Title: TCDM_07178 (Heterogeneous nuclear ribonucleoprotein H/F) in Trypanosoma cruzi

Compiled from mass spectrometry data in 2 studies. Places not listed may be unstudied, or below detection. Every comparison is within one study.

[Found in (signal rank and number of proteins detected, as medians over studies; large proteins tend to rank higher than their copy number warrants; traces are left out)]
cultured cells | no. 520 of 3400 (2 studies, 240 to 800)
cultured cells (Trypanosoma cruzi with Rattus norvegicus) | no. 1000 of 3100 (1 study)

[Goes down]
amastigotes vs epimastigotes — Trypanosoma cruzi Sylvio X10 amastigotes purified from infected H9-C2 cardiomyocyte cultures vs Trypanosoma cruzi Sylvio X10 epimastigotes from axenic culture — 1.4x (n=4)
cell-derived trypomastigotes vs epimastigotes — Trypanosoma cruzi Sylvio X10 cell culture-derived trypomastigotes from infected H9-C2 cardiomyocyte cultures vs Trypanosoma cruzi Sylvio X10 epimastigotes from axenic culture — 1.6x (n=4)